GPHN (Molybdopterin molybdenumtransferase), Oryctolagus cuniculus

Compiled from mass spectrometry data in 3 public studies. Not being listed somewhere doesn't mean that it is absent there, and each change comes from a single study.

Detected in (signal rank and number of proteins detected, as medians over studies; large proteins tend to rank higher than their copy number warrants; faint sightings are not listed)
- liver (Oryctolagus cuniculus with Rabbit haemorrhagic disease virus); no. 640 of 1200 (1 study)
- heart left ventricle; no. 1400 of 4300 (1 study)

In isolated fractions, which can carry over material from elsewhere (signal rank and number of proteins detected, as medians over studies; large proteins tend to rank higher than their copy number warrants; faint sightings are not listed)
- brain, extracellular vesicles; no. 240 of 1600 (1 study)